**NCU05454 glycerol-3-phosphate dehydrogenase, Neurospora crassa**

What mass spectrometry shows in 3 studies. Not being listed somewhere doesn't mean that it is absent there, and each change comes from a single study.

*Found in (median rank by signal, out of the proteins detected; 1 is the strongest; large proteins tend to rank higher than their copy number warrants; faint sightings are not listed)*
  conidia: no. 87 of 3600 (1 study)
  mycelium: no. 200 of 3600 (1 study)
  cultured cells: no. 370 of 3200 (2 studies, 270 to 470)